**Leucine rich repeat LGI family member 3 (LGI3) in Sus scrofa**

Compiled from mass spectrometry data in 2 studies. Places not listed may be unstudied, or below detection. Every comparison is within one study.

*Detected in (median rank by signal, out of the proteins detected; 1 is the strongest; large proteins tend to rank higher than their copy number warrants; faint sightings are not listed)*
- caudate nucleus; rank 1600 of 5100 (1 study)
- cerebral cortex; rank 2100 of 4600 (1 study)
- pituitary gland; rank 2500 of 6400 (1 study)